# minD, Septum site-determining protein MinD in Clostridioides difficile

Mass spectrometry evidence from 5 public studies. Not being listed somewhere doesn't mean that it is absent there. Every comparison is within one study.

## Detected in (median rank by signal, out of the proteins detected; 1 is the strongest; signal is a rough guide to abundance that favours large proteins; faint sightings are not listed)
• cultured cells	no. 290 of 1600 (3 studies, 190 to 340)
• cultured cells (Clostridioides difficile with Agathobacter rectalis)	no. 320 of 1700 (1 study)
• spores	no. 430 of 1100 (1 study)

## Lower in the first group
• co-culture with Agathobacter rectalis vs mono-culture — Clostridioides difficile 630 grown anaerobically in mGAM medium — 1.8× (n=4)
• spores vs vegetative cells — spores of Clostridioides difficile 630 vs vegetative cells of Clostridioides difficile 630 grown in culture — 7.7× (n=3)